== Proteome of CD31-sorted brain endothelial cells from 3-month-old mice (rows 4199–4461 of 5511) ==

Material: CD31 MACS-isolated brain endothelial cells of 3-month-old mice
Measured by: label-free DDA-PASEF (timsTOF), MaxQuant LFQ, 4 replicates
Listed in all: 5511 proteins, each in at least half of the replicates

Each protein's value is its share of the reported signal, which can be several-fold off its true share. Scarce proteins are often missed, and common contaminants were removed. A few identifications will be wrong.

Pde12 (2',5'-phosphodiesterase 12): 22 ppm; Clip2 (CAP-Gly domain-containing linker protein 2): 22 ppm; Mrpl39 (Large ribosomal subunit protein mL39): 22 ppm; Ubp1 (Upstream-binding protein 1): 22 ppm; Tmem175 (Endosomal/lysosomal proton channel TMEM175): 22 ppm, seen in 3 of 4; Gramd4 (GRAM domain-containing protein 4): 22 ppm; Prcc (Papillary Renal Cell carcinoma (Translocation-associated)): 22 ppm; Memo1 (Protein MEMO1): 22 ppm; Src (Proto-oncogene tyrosine-protein kinase Src): 22 ppm; Lrch3 (DISP complex protein LRCH3): 22 ppm; Ubfd1 (Ubiquitin domain-containing protein UBFD1): 22 ppm.
Wdr44 (WD repeat-containing protein 44): 22 ppm; Mapk14 (Mitogen-activated protein kinase 14): 22 ppm; Sirt7 (NAD-dependent protein deacetylase sirtuin-7): 22 ppm, seen in 3 of 4; Abi3 (ABI gene family member 3): 22 ppm; Myorg (Myogenesis-regulating glycosidase): 22 ppm; Flot2 (Flotillin-2): 22 ppm; Ttc21a (Tetratricopeptide repeat protein 21A): 22 ppm; Cnot7 (CCR4-NOT transcription complex subunit 7): 22 ppm; Sirpa (Tyrosine-protein phosphatase non-receptor type substrate 1): 22 ppm; Ints1 (Integrator complex subunit 1): 22 ppm; Pou2f1/Pou2f3/Pou2f2 (POU domain, class 2, transcription factor 1): 22 ppm.
Hspbp1 (Hsp70-binding protein 1): 22 ppm; Ankmy2 (Ankyrin repeat and MYND domain-containing protein 2): 22 ppm; Mast4 (Microtubule-associated serine/threonine-protein kinase 4): 22 ppm; Mlst8 (Target of rapamycin complex subunit LST8): 22 ppm; Abcf3 (ATP-binding cassette sub-family F member 3): 22 ppm; Bbox1 (Gamma-butyrobetaine dioxygenase): 22 ppm, seen in 3 of 4; Tp53rkb (EKC/KEOPS complex subunit Tp53rkb): 22 ppm; Mras (Ras-related protein M-Ras): 22 ppm; Kifbp (KIF-binding protein): 22 ppm; Specc1l (Cytospin-A): 22 ppm; Bnip3l (BCL2/adenovirus E1B 19 kDa protein-interacting protein 3-like): 22 ppm.
Cbs (Cystathionine beta-synthase): 22 ppm; Mrpl46 (Large ribosomal subunit protein mL46): 22 ppm; Tubgcp2 (Gamma-tubulin complex component 2): 22 ppm; Dennd2b (DENN domain-containing protein 2B): 22 ppm; Mto1 (5-taurinomethyluridine-[tRNA] synthase subunit MTO1, mitochondrial): 22 ppm; Ube3c (Ubiquitin-protein ligase E3C): 22 ppm; Llph (Protein LLP homolog): 22 ppm; Shroom1 (Protein Shroom1): 22 ppm; Mrps31 (Small ribosomal subunit protein mS31): 22 ppm; Cdc23 (Cell division cycle protein 23 homolog): 22 ppm; Amot (Angiomotin): 22 ppm.
Yars2 (Tyrosine--tRNA ligase, mitochondrial): 22 ppm; Colgalt2 (Procollagen galactosyltransferase 2): 22 ppm; Pex5 (Peroxisomal targeting signal 1 receptor): 21 ppm; Hikeshi (Protein Hikeshi): 21 ppm; Pnpo (Pyridoxine-5'-phosphate oxidase): 21 ppm; Aamp (Angio-associated migratory cell protein): 21 ppm; Atp6v0a2 (V-type proton ATPase 116 kDa subunit a 2): 21 ppm; Top3b (DNA topoisomerase 3-beta-1): 21 ppm; Gabra6 (Gamma-aminobutyric acid receptor subunit alpha-6): 21 ppm, seen in 3 of 4; Elavl4 (ELAV-like protein 4): 21 ppm, seen in 3 of 4; Dlc1 (Rho GTPase-activating protein 7): 21 ppm.
Lrrc40 (Leucine-rich repeat-containing protein 40): 21 ppm; Mpp1 (55 kDa erythrocyte membrane protein): 21 ppm; Ing5 (Inhibitor of growth protein 5): 21 ppm; Entpd5 (Ectonucleoside triphosphate diphosphohydrolase 5): 21 ppm; Dcxr (L-xylulose reductase): 21 ppm; Paqr4 (Progestin and adipoQ receptor family member 4): 21 ppm, seen in 3 of 4; Saal1 (Protein SAAL1): 21 ppm, seen in 3 of 4; Mrpl27 (Large ribosomal subunit protein bL27m): 21 ppm; Oscp1 (Protein OSCP1): 21 ppm; Rpa2 (Replication protein A 32 kDa subunit): 21 ppm; Srbd1 (S1 RNA-binding domain-containing protein 1): 21 ppm.
Ldah (Lipid droplet-associated hydrolase): 21 ppm; Exosc4 (Exosome complex component RRP41): 21 ppm; Grk2 (Beta-adrenergic receptor kinase 1): 21 ppm; Irf3 (Interferon regulatory factor 3): 21 ppm; Alg11 (GDP-Man:Man(3)GlcNAc(2)-PP-Dol alpha-1,2-mannosyltransferase): 21 ppm; Uck1 (Uridine-cytidine kinase 1): 21 ppm; Clstn1 (Calsyntenin-1): 21 ppm; Eloa (Elongin-A): 21 ppm; Rpl7l1 (Large ribosomal subunit protein uL30-like 1): 21 ppm; Scaf11 (SR-related CTD-associated factor 11): 21 ppm, seen in 3 of 4; Rftn2 (Raftlin-2): 21 ppm, seen in 3 of 4.
Kif3b (Kinesin-like protein KIF3B): 21 ppm; Aftph (Aftiphilin): 21 ppm; Nudt16l1 (Tudor-interacting repair regulator protein): 21 ppm; Srr (Serine racemase): 21 ppm; Sco2 (Protein SCO2 homolog, mitochondrial): 21 ppm; Flad1 (FAD synthase): 21 ppm; Fnbp1 (Formin-binding protein 1): 21 ppm; Fkbp10 (Peptidyl-prolyl cis-trans isomerase FKBP10): 21 ppm; Nvl (Nuclear valosin-containing protein-like): 21 ppm; Kcnd2 (A-type voltage-gated potassium channel KCND2): 21 ppm, seen in 3 of 4; Mbnl2 (Muscleblind-like protein 2): 21 ppm.
Tpcn1 (Two pore calcium channel protein 1): 21 ppm; Rictor (Rapamycin-insensitive companion of mTOR): 21 ppm; Stk10 (Serine/threonine-protein kinase 10): 21 ppm; Cntnap1 (Contactin-associated protein 1): 21 ppm; Usf1 (Upstream stimulatory factor 1): 21 ppm; Dhx38 (Pre-mRNA-splicing factor ATP-dependent RNA helicase PRP16): 21 ppm; Lrrfip1 (Leucine-rich repeat flightless-interacting protein 1): 21 ppm; Ampd2 (AMP deaminase 2): 21 ppm; Shoc2 (Leucine-rich repeat protein SHOC-2): 21 ppm; Nol9 (Polynucleotide 5'-hydroxyl-kinase NOL9): 21 ppm; Atg7 (Ubiquitin-like modifier-activating enzyme ATG7): 21 ppm.
Bag2 (BAG family molecular chaperone regulator 2): 21 ppm; Zbtb7a (Zinc finger and BTB domain-containing protein 7A): 20 ppm, seen in 3 of 4; Il33 (Interleukin-33): 20 ppm, seen in 3 of 4; Mrpl58 (Large ribosomal subunit protein mL62): 20 ppm, seen in 3 of 4; Pi4k2a (Phosphatidylinositol 4-kinase type 2-alpha): 20 ppm; Vipas39 (Spermatogenesis-defective protein 39 homolog): 20 ppm; Tha1 (L-threonine aldolase): 20 ppm; Isca1 (Iron-sulfur cluster assembly 1 homolog, mitochondrial): 20 ppm; Nmral1 (NmrA-like family domain-containing protein 1): 20 ppm; Ccdc12 (Coiled-coil domain-containing protein 12): 20 ppm; Arhgap35 (Rho GTPase-activating protein 35): 20 ppm.
Ptpn2 (Tyrosine-protein phosphatase non-receptor type 2): 20 ppm, seen in 3 of 4; Elp3 (Elongator complex protein 3): 20 ppm; Acad11 (Acyl-CoA dehydrogenase family member 11): 20 ppm, seen in 2 of 4; Dolpp1 (Dolichyldiphosphatase 1): 20 ppm; Msh6 (DNA mismatch repair protein Msh6): 20 ppm; Cactin (Splicing factor Cactin): 20 ppm; Gmfg (Glia maturation factor gamma): 20 ppm, seen in 3 of 4; Mgmt (Methylated-DNA--protein-cysteine methyltransferase): 20 ppm; Tapbpl (Tapasin-related protein): 20 ppm; Cc2d1b (Coiled-coil and C2 domain-containing protein 1B): 20 ppm; Ppie (Peptidyl-prolyl cis-trans isomerase E): 20 ppm.
Borcs7 (BLOC-1-related complex subunit 7): 20 ppm; Tnfaip8 (Tumor necrosis factor alpha-induced protein 8): 20 ppm, seen in 2 of 4; Ppp4r1 (Serine/threonine-protein phosphatase 4 regulatory subunit 1): 20 ppm; Shc1 (SHC-transforming protein 1): 20 ppm; Rbfox2 (RNA binding protein fox-1 homolog 2): 20 ppm; Alg9 (Alpha-1,2-mannosyltransferase ALG9): 20 ppm; Tbc1d5 (TBC1 domain family member 5): 20 ppm; Crybb1 (Beta-crystallin B1): 20 ppm; Pde8a (High affinity cAMP-specific and IBMX-insensitive 3',5'-cyclic phosphodiesterase 8A): 20 ppm; Trappc6b (Trafficking protein particle complex subunit 6B): 20 ppm; Sh3d19 (SH3 domain-containing protein 19): 20 ppm, seen in 3 of 4.
Ptgfrn (Prostaglandin F2 receptor negative regulator): 20 ppm; Rin3 (Ras and Rab interactor 3): 20 ppm; Faf1 (FAS-associated factor 1): 20 ppm; Pgs1 (CDP-diacylglycerol--glycerol-3-phosphate 3-phosphatidyltransferase, mitochondrial): 20 ppm; Polr2g (DNA-directed RNA polymerase II subunit RPB7): 20 ppm; Slc39a10 (Zinc transporter ZIP10): 20 ppm; Piezo1 (Piezo-type mechanosensitive ion channel component 1): 20 ppm; Psmf1 (Proteasome inhibitor PI31 subunit): 20 ppm; P2rx4 (P2X purinoceptor 4): 20 ppm; Mad2l1bp (MAD2L1-binding protein): 20 ppm; Prepl (Prolyl endopeptidase-like): 20 ppm.
Vamp7 (Vesicle-associated membrane protein 7): 20 ppm, seen in 3 of 4; Phka1 (Phosphorylase b kinase regulatory subunit alpha, skeletal muscle isoform): 20 ppm; Arhgap25 (Rho GTPase-activating protein 25): 20 ppm; Pars2 (Probable proline--tRNA ligase, mitochondrial): 20 ppm; Rint1 (RAD50-interacting protein 1): 20 ppm, seen in 3 of 4; Sec22a (Vesicle-trafficking protein SEC22a): 20 ppm, seen in 3 of 4; Mvk (Mevalonate kinase): 20 ppm; Plekha2 (Pleckstrin homology domain-containing family A member 2): 20 ppm, seen in 2 of 4; Gnl1 (Guanine nucleotide-binding protein-like 1): 20 ppm; Pigt (GPI-anchor transamidase component PIGT): 20 ppm; Fxn (Frataxin, mitochondrial): 20 ppm, seen in 3 of 4.
Eppk1 (Epiplakin): 20 ppm; Smug1 (Single-strand selective monofunctional uracil DNA glycosylase): 20 ppm; Glrx2 (Glutaredoxin-2, mitochondrial): 20 ppm; Galnt16 (Polypeptide N-acetylgalactosaminyltransferase 16): 20 ppm, seen in 3 of 4; Clasp1 (CLIP-associating protein 1): 20 ppm; Bckdk (Branched-chain alpha-ketoacid dehydrogenase kinase): 20 ppm; Aldh3b1 (Aldehyde dehydrogenase family 3 member B1): 20 ppm; Yy1 (Transcriptional repressor protein YY1): 20 ppm, seen in 3 of 4; Htatip2 (Protein HTATIP2): 20 ppm; Col6a1 (Collagen alpha-1(VI) chain): 20 ppm; Mag (Myelin-associated glycoprotein): 20 ppm.
D430041D05Rik (RIKEN cDNA D430041D05 gene): 19 ppm; Lyar (Cell growth-regulating nucleolar protein): 19 ppm, seen in 3 of 4; Abca7 (ATP-binding cassette sub-family A member 7): 19 ppm; Cluh (Clustered mitochondria protein homolog): 19 ppm; Ipo4 (Importin-4): 19 ppm; Alg14 (UDP-N-acetylglucosamine transferase subunit ALG14): 19 ppm, seen in 3 of 4; Tut7 (Terminal uridylyltransferase 7): 19 ppm; Efl1 (Elongation factor-like GTPase 1): 19 ppm; Klc2 (Kinesin light chain 2): 19 ppm; Rnf31 (E3 ubiquitin-protein ligase RNF31): 19 ppm; Ebna1bp2 (Probable rRNA-processing protein EBP2): 19 ppm.
Cul4a (Cullin-4A): 19 ppm; 2310061I04Rik (RIKEN cDNA 2310061I04 gene): 19 ppm; Phyhd1 (Phytanoyl-CoA dioxygenase domain-containing protein 1): 19 ppm; Cntn1 (Contactin-1): 19 ppm; Wipi2 (WD repeat domain phosphoinositide-interacting protein 2): 19 ppm; Eif2b5 (Translation initiation factor eIF2B subunit epsilon): 19 ppm, seen in 3 of 4; Adar (Double-stranded RNA-specific adenosine deaminase): 19 ppm; Supt4h1b/Supt4h1a (Transcription elongation factor SPT4-B): 19 ppm; Oard1 (ADP-ribose glycohydrolase OARD1): 19 ppm; Tbxas1 (Thromboxane-A synthase): 19 ppm; Dhx30 (ATP-dependent RNA helicase DHX30): 19 ppm.
Asap2 (Arf-GAP with SH3 domain, ANK repeat and PH domain-containing protein 2): 19 ppm; Golga4 (Golgin subfamily A member 4): 19 ppm; Mtm1 (Myotubularin): 19 ppm; Vars2 (Valine--tRNA ligase, mitochondrial): 19 ppm; Mrpl22 (Large ribosomal subunit protein uL22m): 19 ppm; F3 (Tissue factor): 19 ppm; Lifr (Leukemia inhibitory factor receptor): 19 ppm; Ncor1 (Nuclear receptor corepressor 1): 19 ppm; Fam20b (Glycosaminoglycan xylosylkinase): 19 ppm; Bdh2 (Dehydrogenase/reductase SDR family member 6): 19 ppm; Pdlim4 (PDZ and LIM domain protein 4): 19 ppm.
Lonp2 (Lon protease homolog 2, peroxisomal): 19 ppm; Irf9 (Interferon regulatory factor 9): 19 ppm; Slc39a12 (Zinc transporter ZIP12): 19 ppm; Tmod1 (Tropomodulin-1): 19 ppm; Sec24a (Protein transport protein Sec24A): 19 ppm; Homer3 (Homer protein homolog 3): 19 ppm; Bcar3 (Breast cancer anti-estrogen resistance protein 3 homolog): 19 ppm; Pum1 (Pumilio homolog 1): 19 ppm; Foxp1 (Forkhead box protein P1): 19 ppm; Fam174a (Membrane protein FAM174A): 19 ppm; Timm21 (Mitochondrial import inner membrane translocase subunit Tim21): 19 ppm, seen in 3 of 4.
Shroom2 (Protein Shroom2): 19 ppm; Cmtm6 (CKLF-like MARVEL transmembrane domain-containing protein 6): 19 ppm, seen in 2 of 4; Vps51 (Vacuolar protein sorting-associated protein 51 homolog): 19 ppm; Hdac7 (Histone deacetylase 7): 19 ppm; Fam114a1 (Protein Noxp20): 19 ppm; Tmem9b (Transmembrane protein 9B): 19 ppm, seen in 3 of 4; Tanc2 (Protein TANC2): 18 ppm, seen in 3 of 4; Pcid2 (PCI domain-containing protein 2): 18 ppm; Brd7 (Bromodomain-containing protein 7): 18 ppm; Ptp4a1 (Protein tyrosine phosphatase type IVA 1): 18 ppm, seen in 3 of 4; Hmbox1 (Homeobox-containing protein 1): 18 ppm.
Rufy2 (RUN and FYVE domain-containing protein 2): 18 ppm; Mta3 (Metastasis-associated protein MTA3): 18 ppm; Rab6b (Ras-related protein Rab-6B): 18 ppm, seen in 2 of 4; Kiaa2013 (Uncharacterized protein KIAA2013): 18 ppm; Grin2b (Glutamate receptor ionotropic, NMDA 2B): 18 ppm, seen in 3 of 4; Sap30bp (SAP30-binding protein): 18 ppm; St6galnac3 (Alpha-N-acetylgalactosaminide alpha-2,6-sialyltransferase 3): 18 ppm; Crbn (Protein cereblon): 18 ppm; Dcp1a (mRNA-decapping enzyme 1A): 18 ppm; Nudt16 (U8 snoRNA-decapping enzyme): 18 ppm, seen in 3 of 4; Ugt1a7 (UDP-glucuronosyltransferase 1A7): 18 ppm.
Acad10 (Acyl-CoA dehydrogenase family member 10): 18 ppm; Klhl22 (Kelch-like protein 22): 18 ppm; Gpam (Glycerol-3-phosphate acyltransferase 1, mitochondrial): 18 ppm; Umps (Uridine 5'-monophosphate synthase): 18 ppm; Cmc2 (COX assembly mitochondrial protein 2 homolog): 18 ppm; Tpmt (Thiopurine S-methyltransferase): 18 ppm; Trim33 (E3 ubiquitin-protein ligase TRIM33): 18 ppm; Elp4 (Elongator complex protein 4): 18 ppm; Naprt (Nicotinate phosphoribosyltransferase): 18 ppm; Men1 (Menin): 18 ppm; Fer (Tyrosine-protein kinase Fer): 18 ppm.
Cldnd1 (Claudin domain-containing protein 1): 18 ppm, seen in 3 of 4; Agap3 (Arf-GAP with GTPase, ANK repeat and PH domain-containing protein 3): 18 ppm; Spag7 (Sperm-associated antigen 7): 18 ppm; Tanc1 (Protein TANC1): 18 ppm; Crmp1 (Dihydropyrimidinase-related protein 1): 18 ppm; Cog2 (Conserved oligomeric Golgi complex subunit 2): 18 ppm; Ubr2 (E3 ubiquitin-protein ligase UBR2): 18 ppm; Sugct (Succinyl-CoA:glutarate CoA-transferase): 18 ppm; Pcsk1n (ProSAAS): 18 ppm, seen in 3 of 4; Znf592 (Zinc finger protein 592): 18 ppm; Scaf1 (Splicing factor, arginine/serine-rich 19): 18 ppm.
Mars2 (Methionine--tRNA ligase, mitochondrial): 18 ppm; Parp10 (Protein mono-ADP-ribosyltransferase PARP10): 18 ppm; Ago3 (Protein argonaute-3): 18 ppm; Tbc1d22a (TBC1 domain family member 22A): 18 ppm; Uxs1 (UDP-glucuronic acid decarboxylase 1): 18 ppm; Ugdh (UDP-glucose 6-dehydrogenase): 18 ppm; Baiap2l1 (BAR/IMD domain-containing adapter protein 2-like 1): 18 ppm; Dop1b (Protein DOP1B): 18 ppm; Unkl (Putative E3 ubiquitin-protein ligase UNKL): 18 ppm; Braf (Serine/threonine-protein kinase B-raf): 18 ppm.